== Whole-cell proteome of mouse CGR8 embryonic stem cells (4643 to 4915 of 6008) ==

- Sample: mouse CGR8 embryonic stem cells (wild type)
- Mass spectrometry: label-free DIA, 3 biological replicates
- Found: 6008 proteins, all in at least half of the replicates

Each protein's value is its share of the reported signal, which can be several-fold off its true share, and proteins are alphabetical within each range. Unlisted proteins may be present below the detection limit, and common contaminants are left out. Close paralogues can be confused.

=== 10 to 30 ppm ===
- 5730507C01Rik (RIKEN cDNA 5730507C01 gene)
- Abitram (Protein Abitram)
- Acad10 (Acyl-CoA dehydrogenase family member 10)
- Acox1 (Peroxisomal acyl-coenzyme A oxidase 1)
- Actr8 (Actin-related protein 8)
- Ak6 (Adenylate kinase isoenzyme 6)
- Alms1 (Centrosome-associated protein ALMS1)
- Amz2 (Archaemetzincin-2)
- Ankrd54 (Ankyrin repeat domain-containing protein 54)
- Anxa8 (Annexin A8)
- Ap3s1 (AP-3 complex subunit sigma-1)
- Arhgap8 (Rho GTPase-activating protein 8)
- Arhgdib (Rho GDP-dissociation inhibitor 2)
- Arhgef16 (Rho guanine nucleotide exchange factor 16)
- Arl15 (ADP-ribosylation factor-like protein 15)
- Arl6 (ADP-ribosylation factor-like protein 6)
- Arpin (Arpin)
- Asb6 (Ankyrin repeat and SOCS box protein 6)
- Atad5 (ATPase family AAA domain-containing protein 5)
- Atg16l1 (Autophagy-related protein 16-1)
- Atg5 (Autophagy protein 5)
- Atm (Serine-protein kinase ATM)
- Atp6v0a4 (V-type proton ATPase 116 kDa subunit a 4)
- Atrip (ATR-interacting protein)
- Aup1 (Lipid droplet-regulating VLDL assembly factor AUP1)
- Bach1 (Transcription regulator protein BACH1)
- Bag3 (BAG family molecular chaperone regulator 3)
- Bag4 (BAG family molecular chaperone regulator 4)
- Banp (Protein BANP)
- Bcl2l1 (Bcl-2-like protein 1)
- Bcs1l (Mitochondrial chaperone BCS1)
- Bdh2 (Dehydrogenase/reductase SDR family member 6)
- Bend3 (BEN domain-containing protein 3)
- Brd9 (Bromodomain-containing protein 9)
- Bri3bp (BRI3-binding protein)
- Brip1 (Fanconi anemia group J protein homolog)
- Brms1l (Breast cancer metastasis-suppressor 1-like protein)
- Brpf1 (Peregrin)
- Ccdc88c (Protein Daple)
- Ccnb2 (G2/mitotic-specific cyclin-B2)
- Cdc45 (Cell division control protein 45 homolog)
- Cdc6 (Cell division control protein 6 homolog)
- Cep68 (Centrosomal protein of 68 kDa)
- Cep76 (Centrosomal protein of 76 kDa)
- Chmp1b1/Chmp1b2 (Charged multivesicular body protein 1B1)
- Chmp6 (Charged multivesicular body protein 6)
- Ciz1 (CDKN1A-interacting zinc finger protein 1)
- Clp1 (Polyribonucleotide 5'-hydroxyl-kinase Clp1)
- Cmc2 (COX assembly mitochondrial protein 2 homolog)
- Cnot4 (CCR4-NOT transcription complex subunit 4)
- Cog6 (Conserved oligomeric Golgi complex subunit 6)
- Cr1l (Complement component receptor 1-like protein)
- Cryzl1 (Quinone oxidoreductase-like protein 1)
- Csnk1d/Csnk1e (Casein kinase I isoform delta)
- Custos (Protein CUSTOS)
- Cyb5r4 (Cytochrome b5 reductase 4)
- Dab2ip (Disabled homolog 2-interacting protein)
- Dcaf5 (DDB1- and CUL4-associated factor 5)
- Dcaf8 (DDB1- and CUL4-associated factor 8)
- Dcun1d1 (DCN1-like protein 1)
- Dennd1c (DENN domain-containing protein 1C)
- Derl1 (Derlin-1)
- Dixdc1 (Dixin)
- Dmrtc1c2 (DMRT-like family C1c1)
- Dot1l (Histone-lysine N-methyltransferase, H3 lysine-79 specific)
- Dtnb (Dystrobrevin beta)
- Eea1 (Early endosome antigen 1)
- Emsy (BRCA2-interacting transcriptional repressor EMSY)
- Eola1 (Protein EOLA1)
- Ercc1 (DNA excision repair protein ERCC-1)
- Ercc2 (General transcription and DNA repair factor IIH helicase subunit XPD)
- Evi5 (Ecotropic viral integration site 5 protein)
- Exoc5 (Exocyst complex component 5)
- Fam193a (Protein FAM193A)
- Gabpb2 (GA-binding protein subunit beta-2)
- Garre1 (Granule-associated Rac and RHOG effector 1)
- Gcfc2 (Intron Large complex component GCFC2)
- Gde1 (Glycerophosphodiester phosphodiesterase 1)
- Ggcx (Vitamin K-dependent gamma-carboxylase)
- Gm20767 (Predicted gene, 21818)
- Gorab (RAB6-interacting golgin)
- Gpatch8 (G patch domain-containing protein 8)
- Gpn3 (GPN-loop GTPase 3)
- Grtp1 (Growth hormone-regulated TBC protein 1)
- Gstp2 (Glutathione S-transferase P 2)
- Gys1 (Glycogen [starch] synthase, muscle)
- Hmg20b (SWI/SNF-related matrix-associated actin-dependent regulator of chromatin subfamily E member 1-related)
- Homer3 (Homer protein homolog 3)
- Hs2st1 (Heparan sulfate 2-O-sulfotransferase 1)
- Hscb (Iron-sulfur cluster co-chaperone protein HscB)
- Ift74 (Intraflagellar transport protein 74 homolog)
- Igf1r (Insulin-like growth factor 1 receptor)
- Igsf8 (Immunoglobulin superfamily member 8)
- Ino80e (INO80 complex subunit E)
- Inpp5d (Phosphatidylinositol 3,4,5-trisphosphate 5-phosphatase 1)
- Ints15 (Integrator complex subunit 15)
- Ints2 (Integrator complex subunit 2)
- Isca1 (Iron-sulfur cluster assembly 1 homolog, mitochondrial)
- Kank3 (KN motif and ankyrin repeat domain-containing protein 3)
- Kansl1 (KAT8 regulatory NSL complex subunit 1)
- Kdm5a (Lysine-specific demethylase 5A)
- Kdm8 (Bifunctional peptidase and arginyl-hydroxylase JMJD5)
- Kif1b (Kinesin-like protein KIF1B)
- Kif3a (Kinesin-like protein KIF3A)
- Klc1 (Kinesin light chain 1)
- Klc3 (Kinesin light chain 3)
- Lad1 (Ladinin-1)
- Lmtk2 (Serine/threonine-protein kinase LMTK2)
- Lonp2 (Lon protease homolog 2, peroxisomal)
- Macrod1 (ADP-ribose glycohydrolase MACROD1)
- Magt1 (Dolichyl-diphosphooligosaccharide--protein glycosyltransferase subunit MAGT1)
- Map4k1 (Mitogen-activated protein kinase kinase kinase kinase 1)
- Mcph1 (Microcephalin)
- Mecp2 (Methyl-CpG-binding protein 2)
- Med14 (Mediator of RNA polymerase II transcription subunit 14)
- Med8 (Mediator of RNA polymerase II transcription subunit 8)
- Mettl14 (N(6)-adenosine-methyltransferase non-catalytic subunit METTL14)
- Mettl2 (tRNA N(3)-cytidine methyltransferase METTL2)
- Mettl26 (Methyltransferase-like 26)
- Mfn1 (Mitofusin-1)
- Mgst3 (Glutathione S-transferase 3, mitochondrial)
- Mideas (Mitotic deacetylase-associated SANT domain protein)
- Mmrn2 (Multimerin-2)
- Mob2 (MOB kinase activator 2)
- Mrpl12 (Large ribosomal subunit protein bL12m)
- Mrpl30 (Large ribosomal subunit protein uL30m)
- Mrpl41 (Large ribosomal subunit protein mL41)
- Mrpl50 (Large ribosomal subunit protein mL50)
- Mrps21 (Small ribosomal subunit protein bS21m)
- Msantd2 (Myb/SANT-like DNA-binding domain-containing protein 2)
- Mtif2 (Translation initiation factor IF-2, mitochondrial)
- Mtres1 (Mitochondrial transcription rescue factor 1)
- Mtrr (Methionine synthase reductase)
- Mttp (Microsomal triglyceride transfer protein large subunit)
- Ncaph2 (Condensin-2 complex subunit H2)
- Ndufaf5 (Arginine-hydroxylase NDUFAF5, mitochondrial)
- Nfkbib (NF-kappa-B inhibitor beta)
- Nfya (Nuclear transcription factor Y subunit alpha)
- Nopchap1 (NOP protein chaperone 1)
- Nr2c2ap (Nuclear receptor 2C2-associated protein)
- Nt5c3a (Cytosolic 5'-nucleotidase 3A)
- Nudt12 (NAD-capped RNA hydrolase NUDT12)
- Nudt2 (Bis(5'-nucleosyl)-tetraphosphatase [asymmetrical])
- Orc6 (Origin recognition complex subunit 6)
- Oxnad1 (Oxidoreductase NAD-binding domain-containing protein 1)
- Pals1 (Protein PALS1)
- Pdlim4 (PDZ and LIM domain protein 4)
- Pdrg1 (p53 and DNA damage-regulated protein 1)
- Pdxp (Chronophin)
- Peak1 (Inactive tyrosine-protein kinase PEAK1)
- Pex1 (Peroxisomal ATPase PEX1)
- Phf11 (PHD finger protein 11)
- Phlda2 (Pleckstrin homology-like domain family A member 2)
- Phpt1 (14 kDa phosphohistidine phosphatase)
- Pithd1 (PITH domain-containing protein 1)
- Pkp4 (Plakophilin-4)
- Plbd2 (Putative phospholipase B-like 2)
- Pmm2 (Phosphomannomutase 2)
- Pnkd (Probable thioesterase PNKD)
- Poc5 (Centrosomal protein POC5)
- Ppp1r12c (Protein phosphatase 1 regulatory subunit 12C)
- Ppp1r9b (Neurabin-2)
- Ppp6r1 (Serine/threonine-protein phosphatase 6 regulatory subunit 1)
- Ppt2 (Lysosomal thioesterase PPT2)
- Prepl (Prolyl endopeptidase-like)
- Prorsd1 (Prolyl-tRNA synthetase associated domain-containing protein 1)
- Pros1 (Vitamin K-dependent protein S)
- Prpf39 (Pre-mRNA-processing factor 39)
- Ptgr2 (Prostaglandin reductase 2)
- Ptp4a2 (Protein tyrosine phosphatase type IVA 2)
- Qprt (Nicotinate-nucleotide pyrophosphorylase [carboxylating])
- Rab3il1 (Guanine nucleotide exchange factor for Rab-3A)
- Rad23a (UV excision repair protein RAD23 homolog A)
- Raver2 (Ribonucleoprotein PTB-binding 2)
- Rbl1 (Retinoblastoma-like protein 1)
- Rbms1 (RNA-binding motif, single-stranded-interacting protein 1)
- Rcc1l (RCC1-like G exchanging factor-like protein)
- Rcn3 (Reticulocalbin-3)
- Rdh13 (Retinol dehydrogenase 13)
- Reep5 (Receptor expression-enhancing protein 5)
- Rela (Transcription factor p65)
- Rilpl2 (RILP-like protein 2)
- Ripk1 (Receptor-interacting serine/threonine-protein kinase 1)
- Rnf169 (E3 ubiquitin-protein ligase RNF169)
- Rnf220 (E3 ubiquitin-protein ligase Rnf220)
- Rps6kb2 (Ribosomal protein S6 kinase beta-2)
- S100a6 (Protein S100-A6)
- S100pbp (S100P-binding protein)
- Samd4b (Protein Smaug homolog 2)
- Sash1 (SAM and SH3 domain-containing protein 1)
- Satb1 (DNA-binding protein SATB1)
- Scaf4 (SR-related and CTD-associated factor 4)
- Scamp1 (Secretory carrier-associated membrane protein 1)
- Scamp2 (Secretory carrier-associated membrane protein 2)
- Scaper (S phase cyclin A-associated protein in the ER)
- Scd1 (Acyl-CoA desaturase 1)
- Sco2 (Protein SCO2 homolog, mitochondrial)
- Sdc4 (Syndecan-4)
- Sdf2 (Stromal cell-derived factor 2)
- Sdf4 (45 kDa calcium-binding protein)
- Sec61g (Protein transport protein Sec61 subunit gamma)
- Sema4b (Semaphorin-4B)
- Serpinb6c (Serine (or cysteine) peptidase inhibitor, clade B, member 6c)
- Sh2b1 (SH2B adapter protein 1)
- Sh3bgrl (Adapter Sh3bgrl)
- Sh3pxd2b (SH3 and PX domain-containing protein 2B)
- Shcbp1 (SHC SH2 domain-binding protein 1)
- Sik3 (Serine/threonine-protein kinase SIK3)
- Slc4a2 (Anion exchange protein 2)
- Slc6a6 (Sodium- and chloride-dependent taurine transporter)
- Slfn9 (Schlafen family member 9)
- Smg5 (Nonsense-mediated mRNA decay factor SMG5)
- Smim12 (Small integral membrane protein 12)
- Snapc4 (snRNA-activating protein complex subunit 4)
- Snupn (Snurportin-1)
- Sorl1 (Sortilin-related receptor)
- Sp3 (Transcription factor Sp3)
- Spg21 (Maspardin)
- Spry4 (Protein sprouty homolog 4)
- Spryd7 (SPRY domain-containing protein 7)
- Stk10 (Serine/threonine-protein kinase 10)
- Stn1 (CST complex subunit STN1)
- Stx6 (Syntaxin-6)
- Sumo3 (Small ubiquitin-related modifier 3)
- Synrg (Synergin gamma)
- Taf11 (Transcription initiation factor TFIID subunit 11)
- Taf5 (Transcription initiation factor TFIID subunit 5)
- Taf5l (TAF5-like RNA polymerase II p300/CBP-associated factor-associated factor 65 kDa subunit 5L)
- Tagln (Transgelin)
- Tbc1d2 (TBC1 domain family member 2A)
- Tbcel (Tubulin-specific chaperone cofactor E-like protein)
- Tep1 (Telomerase protein component 1)
- Tex2 (Testis-expressed protein 2)
- Tgif1 (Homeobox protein TGIF1)
- Timmdc1 (Complex I assembly factor TIMMDC1, mitochondrial)
- Tinf2 (TERF1-interacting nuclear factor 2)
- Tmc6 (Transmembrane channel-like protein 6)
- Tmed8 (Protein TMED8)
- Tmem131 (Transmembrane protein 131)
- Tnk1 (Non-receptor tyrosine-protein kinase TNK1)
- Togaram1 (TOG array regulator of axonemal microtubules protein 1)
- Tpm2 (Tropomyosin beta chain)
- Traf4 (TNF receptor-associated factor 4)
- Trim11 (E3 ubiquitin-protein ligase TRIM11)
- Trim26 (Tripartite motif-containing protein 26)
- Trmt13 (tRNA:m(4)X modification enzyme TRM13 homolog)
- Tspan14 (Tetraspanin-14)
- Tstd3 (Thiosulfate sulfurtransferase/rhodanese-like domain-containing protein 3)
- Ube2s (Ubiquitin-conjugating enzyme E2 S)
- Uimc1 (BRCA1-A complex subunit RAP80)
- Use1 (Vesicle transport protein USE1)
- Usp38 (Ubiquitin carboxyl-terminal hydrolase 38)
- Usp45 (Ubiquitin carboxyl-terminal hydrolase 45)
- Vamp4 (Vesicle-associated membrane protein 4)
- Vhl (von Hippel-Lindau disease tumor suppressor)
- Vkorc1l1 (Vitamin K epoxide reductase complex subunit 1-like protein 1)
- Vmp1 (Vacuole membrane protein 1)
- Vps33a (Vacuolar protein sorting-associated protein 33A)
- Vps33b (Vacuolar protein sorting-associated protein 33B)
- Vps51 (Vacuolar protein sorting-associated protein 51 homolog)
- Wbp4 (WW domain-binding protein 4)
- Wdfy3 (WD repeat and FYVE domain-containing protein 3)
- Wdr44 (WD repeat-containing protein 44)
- Wfs1 (Wolframin)
- Xpc (DNA repair protein complementing XP-C cells homolog)
- Xxylt1 (Xyloside xylosyltransferase 1)
- Zbtb11 (Zinc finger and BTB domain-containing protein 11)
- Zfand1 (AN1-type zinc finger protein 1)
- Zfyve21 (Zinc finger FYVE domain-containing protein 21)
- Znf185 (Zinc finger protein 185)
- Znf385a (Zinc finger protein 385A)
- Znf518b (Zinc finger protein 518B)
- Zscan4f/Zscan4c (Zinc finger and SCAN domain containing protein 4F)